Title: NADH dehydrogenase [ubiquinone] 1 alpha subcomplex subunit 2 (NDUFA2), Macaca mulatta

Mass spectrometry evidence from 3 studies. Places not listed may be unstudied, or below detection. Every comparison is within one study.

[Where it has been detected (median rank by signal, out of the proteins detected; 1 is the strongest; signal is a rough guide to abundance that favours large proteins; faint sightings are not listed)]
- heart; rank 130 of 3300 (1 study)
- supramarginal gyrus; rank 360 of 6200 (1 study)
- superior temporal gyrus; rank 360 of 6000 (1 study)
- kidney; rank 380 of 5900 (1 study)
- hypothalamus; rank 410 of 6100 (1 study)
- skeletal muscle; rank 250 of 2000 (1 study)
- adrenal gland; rank 510 of 7100 (1 study)
- frontal pole; rank 480 of 6000 (1 study)
- hippocampus; rank 480 of 5800 (1 study)
- thymus; rank 630 of 6800 (1 study)
- pituitary gland; rank 680 of 7200 (1 study)
- pancreas; rank 620 of 5300 (1 study)
- primary visual cortex; rank 300 of 1200 (1 study)
- ileocecum; rank 680 of 5300 (1 study)
- entorhinal cortex; rank 340 of 1300 (1 study)
- skin of back; rank 710 of 5300 (1 study)
- facial skin; rank 590 of 3400 (1 study)
- duodenum; rank 780 of 5900 (1 study)
- cecum; rank 830 of 6500 (1 study)
- dorsolateral prefrontal cortex; rank 370 of 1100 (1 study)
- stomach; rank 1100 of 6600 (1 study)
- thyroid gland; rank 980 of 5000 (1 study)
- femoral vein; rank 810 of 3300 (1 study)
- femoral artery; rank 840 of 3500 (1 study)
- carotid artery; rank 970 of 4500 (1 study)
- aortic arch; rank 1000 of 4800 (1 study)
- spleen; rank 1200 of 6400 (1 study)
- fallopian tube; rank 1200 of 6400 (1 study)
- liver; rank 1100 of 4900 (1 study)
- lung; rank 1300 of 6200 (1 study)
- ovary; rank 1100 of 4400 (1 study)
- uterus; rank 1200 of 4800 (1 study)

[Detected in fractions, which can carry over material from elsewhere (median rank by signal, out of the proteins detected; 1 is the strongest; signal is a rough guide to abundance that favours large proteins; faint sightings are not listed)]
- prefrontal cortex, heat-stable fraction; rank 140 of 1200 (1 study)